== Acetyltransferase At1g77540 (At1g77540), Arabidopsis thaliana [Q9CAQ2] ==

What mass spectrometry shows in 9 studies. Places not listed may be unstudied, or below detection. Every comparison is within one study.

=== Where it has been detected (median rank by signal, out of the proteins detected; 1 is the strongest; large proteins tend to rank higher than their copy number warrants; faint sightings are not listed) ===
  seedling | #2900 of 5100 (4 studies, 1500 to 3400)
  whole plant | #4000 of 8500 (2 studies, 3400 to 4600)
  seed | #4600 of 7800 (1 study)

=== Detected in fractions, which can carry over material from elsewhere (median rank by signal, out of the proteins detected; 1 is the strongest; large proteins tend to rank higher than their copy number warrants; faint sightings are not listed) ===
  cell suspension culture, soluble fraction | #660 of 6000 (1 study)

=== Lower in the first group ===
  72 h white light vs 0 h (etiolated) [whole seedlings of Arabidopsis thaliana Col-0 grown 3 days in the dark]: 2.9-fold (n=3)
  nitrogen starvation vs control with nitrogen [Arabidopsis thaliana Col-0 plants]: 1.6-fold (n=4)